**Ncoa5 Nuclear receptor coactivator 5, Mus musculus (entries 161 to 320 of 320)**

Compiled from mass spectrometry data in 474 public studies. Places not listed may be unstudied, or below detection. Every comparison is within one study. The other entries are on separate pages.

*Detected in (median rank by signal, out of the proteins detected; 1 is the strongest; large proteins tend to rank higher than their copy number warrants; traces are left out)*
* LLC cells  #2700 of 5500 (1 study)
* gastruloids  #2600 of 5000 (1 study)
* prefrontal cortex  #2700 of 5600 (4 studies, 2200 to 3300)
* diaphragm  #2800 of 6100 (1 study)
* epididymal white adipose tissue  #3000 of 6700 (2 studies, 2000 to 3900)
* lung fibroblasts  #3100 of 7100 (1 study)
* olfactory bulb  #2500 of 4800 (2 studies, 1500 to 3500)
* natural killer cells  #2500 of 4600 (2 studies, 2200 to 2800)
* kidney tubules  #2900 of 6100 (2 studies, 2500 to 3200)
* stomach  #3200 of 7700 (3 studies, 2800 to 3900)
* proximal colon  #2800 of 5900 (1 study)
* embryo  #2700 of 5400 (2 studies, 2300 to 3100)
* NCU10K cells  #2200 of 3600 (1 study)
* pancreatic cancer cells  #3100 of 7100 (1 study)
* bone marrow neutrophils  #2400 of 4000 (3 studies, 2300 to 2400)
* Paneth cells (Mus musculus with Salmonella enterica)  #2500 of 4600 (1 study)
* bone marrow  #3300 of 7600 (2 studies, 2800 to 3800)
* ileum  #3000 of 6100 (1 study)
* bone marrow monocytes  #2400 of 4100 (1 study)
* C2C12 cells  #3300 of 7200 (1 study)
* adipose tissue  #3100 of 6500 (1 study)
* pluripotent stem cells  #3200 of 7000 (1 study)
* distal colon  #3000 of 6000 (1 study)
* kidney  #3100 of 6300 (12 studies, middle half 1800 to 3400)
* cultured microglia  #3300 of 7000 (1 study)
* forepaw  #2300 of 3500 (1 study)
* Paneth cells  #2600 of 4600 (1 study)
* colon (Mus musculus with Citrobacter rodentium)  #2700 of 4700 (1 study)
* brainstem  #2300 of 3300 (1 study)
* lung neutrophils  #2500 of 4000 (2 studies, 2200 to 2800)
* spinal cord  #2900 of 5300 (2 studies, 2000 to 3700)
* late 1-cell embryo  #2900 of 5200 (2 studies, 2800 to 3000)
* B16 cells  #3000 of 5600 (1 study)
* late 2-cell embryo  #2900 of 5200 (2 studies, 2600 to 3200)
* MII oocytes  #2900 of 5200 (2 studies, 2900 to 3000)
* γδT17 cells  #3100 of 6100 (1 study)
* B cells  #3300 of 6800 (2 studies, 1900 to 4800)
* reprogrammed hepatocytes  #2500 of 3800 (1 study)
* skin fibroblasts  #3000 of 5400 (1 study)
* circle of Willis  #2600 of 4000 (1 study)
* lung adenocarcinoma cells  #3100 of 5500 (1 study)
* heart  #2700 of 4200 (7 studies, 1900 to 3600)
* left atrium  #3000 of 5300 (2 studies, 2400 to 3600)
* blood myeloid cells  #3200 of 6000 (1 study)
* astrocytes  #3500 of 6800 (2 studies, 2500 to 4400)
* right atrium  #3100 of 5500 (2 studies, 2400 to 3800)
* hypothalamus  #3500 of 6700 (4 studies, 2800 to 4100)
* Hoxb8 progenitor cells  #2900 of 4800 (1 study)
* T-cell blasts  #2800 of 4100 (1 study)
* cardiomyocytes  #3300 of 5800 (2 studies, 3100 to 3500)
* large intestine  #3700 of 7300 (1 study)
* liver  #3400 of 6000 (35 studies, middle half 2900 to 3800)
* forearm bone  #3500 of 6400 (1 study)
* cecum  #2900 of 4200 (1 study)
* gonadal white adipocytes  #3900 of 7600 (1 study)
* pancreas  #3900 of 7400 (2 studies, 3700 to 4100)
* gastric epithelial cells  #3000 of 4400 (1 study)
* skeletal muscle  #3700 of 6500 (3 studies, 2300 to 4300)
* heart left ventricle  #3300 of 5100 (1 study)
* left ventricle  #3300 of 5100 (2 studies, 2700 to 3900)
* subcutaneous white adipose tissue  #3900 of 7100 (2 studies, 3700 to 4100)
* subcutaneous adipose tissue  #3700 of 6200 (2 studies, 2300 to 5000)
* femur  #3700 of 6200 (1 study)
* visceral adipose tissue  #3700 of 6300 (2 studies, 2500 to 4900)
* pelvis  #3700 of 6100 (1 study)
* pericytes  #3400 of 5000 (1 study)
* intestine  #4200 of 7600 (3 studies, 2700 to 4500)
* preosteoclasts  #3600 of 5600 (1 study)
* brown adipose tissue  #4000 of 6600 (2 studies, 3500 to 4500)
* small intestine  #4200 of 6900 (1 study)
* gonadal adipose tissue  #4300 of 6400 (1 study)

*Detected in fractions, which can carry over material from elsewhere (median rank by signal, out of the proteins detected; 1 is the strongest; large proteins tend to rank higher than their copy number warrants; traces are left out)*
* brain, pericentric heterochromatin  #120 of 2800 (1 study)
* brain, nucleus  #160 of 3100 (1 study)
* pachytene/diplotene/diakinesis spermatocytes, chromatin  #140 of 2000 (1 study)
* forebrain excitatory neurons, nucleus  #150 of 2100 (1 study)
* liver, pericentric heterochromatin  #210 of 2100 (1 study)
* liver, nucleus  #330 of 2800 (1 study)
* leptotene/zygotene spermatocytes, chromatin  #300 of 1700 (1 study)
* Engelbreth-Holm-Swarm sarcoma, extracellular matrix  #310 of 1600 (1 study)
* pluripotent stem cells, chromatin  #630 of 5600 (1 study)
* embryonic stem cells, nucleus  #690 of 6700 (1 study)
* retina, membranes  #560 of 4200 (1 study)
* early differentiated embryonic stem cells, chromatin  #600 of 4200 (1 study)
* embryonic stem cells, chromatin  #550 of 3400 (6 studies, 250 to 810)
* iKras PDAC cells, RNA-bound proteins (OOPS interface)  #490 of 2600 (1 study)
* C2C12 cells, nucleus  #940 of 5800 (1 study)
* epiblast stem cells, chromatin  #1000 of 4000 (1 study)
* embryonic stem cells, nuclear extract  #1100 of 3800 (1 study)
* cerebral cortex, synaptoneurosomes  #1900 of 8600 (1 study)

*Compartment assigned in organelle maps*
* nucleus, non-chromatin  E14TG2a cells
* nucleus, including nuclear pore complex  cortical neurons
* nuclear pore complex/nuclear  primary neurons
* nucleus  liver

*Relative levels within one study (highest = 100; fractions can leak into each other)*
* microglia 100, BV-2 cells 35, cultured microglia 13
* paw skin 100, sciatic nerve 74, dorsal root ganglion 44, dorsal spinal cord 18
* fractions of neural stem cells: nucleus 100, whole 18, cytosol 4

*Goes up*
* wild-type C. rodentium-attached cells (6 dpi) vs uninfected — EpCAM+ colonic epithelial cells sorted from distal colon of C57BL/6 mice — 1.7x (n=3)
* CRM12 C. rodentium-attached cells (6 dpi) vs uninfected — EpCAM+ colonic epithelial cells sorted from distal colon of C57BL/6 mice — 1.4x (n=3)
* CYLD-deficient vs wild-type, day 4 of reprogramming — mouse embryonic fibroblasts and early iPSC colonies during reprogramming with Yamanaka factors — 1.6x (n=3)
* 96 h vs 0 h — mouse embryonic stem cell-derived gastruloids — 1.5x (n=3)
* 120 h vs 0 h — mouse embryonic stem cell-derived gastruloids — 1.6x (n=3)
* Rbm20 R636Q knock-in vs wild type — NP-40 soluble fraction of left ventricles of 14-17 week old mice — 1.4x (n=6)
* 24 h activation with anti-CD3/CD28 vs resting, young mice — naive CD4+ T cells purified from spleens of mice — 2x (n=3)
* siRNA knockdown vs negative control siRNA — cultured NG2-positive pericytes from mouse skin — 1.6x (n=3)
* spared nerve injury vs sham surgery, 14 days after — sciatic nerve of 4-week-old male mice — 1.5x (n=6)
* zygotene vs leptotene spermatocytes — sorted male germ cells from mouse testis — 2.4x (n=3)
* early pachytene vs zygotene spermatocytes — sorted male germ cells from mouse testis — 1.5x (n=3)

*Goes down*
* Compound 27 Elovl1 inhibitor (7 days) vs vehicle — membrane fraction of bone marrow cells from INR leukemic mice co-cultured with bone marrow endothelial cells — 2x (n=3)
* 4 weeks vs 1 week of age — brain of C57BL/6J mice — 1.9x (n=9)
* 2i + LIF medium vs serum + LIF medium — chromatin purified by SPACE from 46C mouse embryonic stem cells — 1.8x (n=2)
* differentiated enterocyte-like state (Wnt inhibition with IWP-2) vs crypt-like state (Wnt stimulation with CHIR99021) — mini-gut organoids grown from mouse Lgr5+ intestinal stem cells in Matrigel — 2x (n=3)
* differentiated (Wnt inhibition, IWP-2) vs crypt-like (Wnt stimulation, CHIR99021) — mini-gut organoids grown in Matrigel from mouse Lgr5+ intestinal stem cells — 2x (n=3)
* 4 weeks vs 1 week of age — kidney of C57BL/6J mice — 1.7x (n=10)
* Nedd4-2 conditional knockout vs control, both on vehicle food — lungs of adult mice with doxycycline-inducible Nedd4-2 deletion in lung epithelial cells and littermate controls — 1.7x (n=8)
* IL-4 vs untreated — cultured primary mouse mast cells — 1.5x (n=4)
* IgE and IL-4 vs untreated — cultured primary mouse mast cells — 1.9x (n=4)
* IL-4 and IL-33 vs untreated — cultured primary mouse mast cells — 1.9x (n=4)
* IgE, IL-4 and IL-33 vs untreated — cultured primary mouse mast cells — 1.8x (n=4)
* APP NL-G-F knock-in vs wild type, 12 months old — CD11b-positive microglia isolated from cerebrum of mice — 2x (n=3)
* valinomycin vs vehicle — mouse NIH-3T3 fibroblasts — 1.9x (n=3)
* postnatal day 15 vs day 10 — oocytes isolated from mouse ovaries — 3.7x (n=6)

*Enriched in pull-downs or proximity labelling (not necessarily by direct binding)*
* anti-RBM5 mouse antibody pull-down vs no-antibody control, wild type — brain tissue of wild-type and R6/2 Huntington's disease model mice, co-immunoprecipitation — quantified only in WT RBM5 mouse Ab (n=4)
* anti-RBM5 mouse antibody pull-down vs no-antibody control, R6/2 model — brain tissue of wild-type and R6/2 Huntington's disease model mice, co-immunoprecipitation — quantified only in HD RBM5 mouse Ab (n=4)
* anti-GR pull-down vs IgG pull-down, in wild-type cells — anti-GR ChIP pull-downs from mouse embryonic fibroblasts — 2.7x (n=3)
* microcystin-LR beads vs empty beads, double knockout cells — microcystin-LR bead pull-downs from mouse embryonic fibroblasts — 2.3x (n=3)
* EdU pulse-chase (2 h) vs DMSO control with 2 h chase — streptavidin pull-downs of EdU-labelled DNA-bound proteins from murine polyomavirus-infected C57 mouse embryonic fibroblasts — 5.1x (n=5)
* EU-labelled vs no-EU control, 2 h of NANOG degradation — EU-RNA click-chemistry pull-downs from mouse embryonic stem cells — 3.3x (n=3)
* EU-labelled vs no-EU control, 6 h of NANOG degradation — EU-RNA click-chemistry pull-downs from mouse embryonic stem cells — 2.4x (n=3)
* GR ChIP vs IgG ChIP, low-fat diet — anti-GR chromatin pull-downs from liver of mice on a low-fat diet vs anti-IgG chromatin pull-downs from liver of mice on a low-fat diet — 23x (n=3)
* GR ChIP vs IgG ChIP, high-fat diet — anti-GR chromatin pull-downs from liver of mice on a high-fat diet vs anti-IgG chromatin pull-downs from liver of mice on a high-fat diet — 17x (n=3)
* CLOCK pull-down vs IgG control, ZT4 — chromatin immunoprecipitates from formaldehyde-crosslinked lung of C57BL/6N mice — 13x (n=3)
* BMAL1 pull-down vs IgG control, ZT7 — chromatin immunoprecipitates from formaldehyde-crosslinked lung of C57BL/6N mice — 9.1x (n=3)
* CLOCK pull-down vs IgG control, ZT7 — chromatin immunoprecipitates from formaldehyde-crosslinked lung of C57BL/6N mice — 12x (n=3)
* pSer2-RNAPII pull-down vs IgG control — anti-pSer2-RNAPII immunoprecipitates from mouse embryonic fibroblasts vs anti-IgG control immunoprecipitates from mouse embryonic fibroblasts — quantified only in pSer2-RNAPII IP (n=3)
* anti-ARGLU1 pull-down vs IgG, both dexamethasone-treated — RIME antibody pull-downs from mouse Neuro-2a cells — 28x (n=2)
* wild-type SFPQ pull-down vs empty vector — co-immunoprecipitations from mouse N2A cells expressing HA-tagged human SFPQ variants or empty vector — 3.9x (n=4)
* altSFPQ pull-down vs empty vector — co-immunoprecipitations from mouse N2A cells expressing HA-tagged human SFPQ variants or empty vector — 3.7x (n=4)
* NLS-truncated SFPQ pull-down vs empty vector — co-immunoprecipitations from mouse N2A cells expressing HA-tagged human SFPQ variants or empty vector — 3.5x (n=4)
* wild-type SFPQ pull-down vs empty vector, both under oxidative stress — co-immunoprecipitations from mouse N2A cells expressing HA-tagged human SFPQ variants or empty vector — 2.4x (n=4)
* NLS-truncated SFPQ pull-down vs empty vector, both under oxidative stress — co-immunoprecipitations from mouse N2A cells expressing HA-tagged human SFPQ variants or empty vector — 2x (n=4)
* FLAG-Trnp1 pull-down vs untagged Trnp1 control — anti-FLAG pull-downs from nuclear extracts of mouse P19 cells expressing Trnp1 — 4.5x (n=3)
* KLF5 antibody pull-down vs IgG control — anti-KLF5 and control IgG immunoprecipitations from mouse trophoblast stem cells — quantified only in TSC KLF5 (n=3)

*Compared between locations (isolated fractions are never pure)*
* isolated brain endothelial cells vs full brain tissue — Mus musculus — 3.3x higher (n=4)
* GFP-positive interneurons vs GFP-negative cells, both from sham mice — Mus musculus — 2x higher (n=6)
* dentate gyrus granule cells vs CA pyramidal cells — Mus musculus — 1.8x higher (n=2)
* dorsal spinal cord vs dorsal root ganglia — Mus musculus — 2.3x lower (n=6)
* nuclear extract vs cytosolic fraction — fractions of E14 mouse embryonic stem cells — quantified only in Nuclear extract (n=2)
* BFP-positive vs reporter-negative cells — FACS-sorted cells from mouse embryonic stem cell-derived gastruloids — 1.5x lower (n=3)
* kidney vs brain — Mus musculus — 1.5x lower (n=2)
* kidney vs liver, ZT10 — Mus musculus nuclear extract — 1.8x higher (n=3)
* liver vs brain — Mus musculus — 1.7x lower (n=2)
* lung vs liver, ZT7 — Mus musculus nuclear extract — 1.7x lower (n=3)
* nucleus vs whole cell input — mouse neural stem cells — 5.7x higher (n=4)
* nucleus vs cytosol — mouse neural stem cells — 24x higher (n=4)
* outer nuclear layer vs photoreceptor segments, in control mice — Mus musculus — 5.2x higher (n=6)

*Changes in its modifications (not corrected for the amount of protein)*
* S377 phosphorylation (Q91W39): Fgfr2 lacking exon 18 fused to Bicc1 vs full-length Fgfr2 fused to Bicc1 — mouse NMuMG mammary epithelial cells stably expressing the indicated construct — 1.9x lower (n=3)
* S381 phosphorylation (Q91W39): JAK2 V617F vs wild-type JAK2, both untreated — mouse Ba/F3 pro-B cells expressing JAK2 — 1.6x lower (n=4)
* S66 phosphorylation (Q91W39): pilocarpine-induced status epilepticus vs mock treatment, both 4 h after, diazepam given to both — hippocampus of adult male C57BL/6N mice — 1.4x higher (n=4)
* S9 phosphorylation (Q91W39): JAK2 V617F vs wild-type JAK2, both untreated — mouse Ba/F3 pro-B cells expressing JAK2 — quantified only in WT untreated (n=4)
* S9 phosphorylation (Q91W39): EPO vs untreated, wild-type JAK2 — mouse Ba/F3 pro-B cells expressing JAK2 — 2.1x higher (n=4)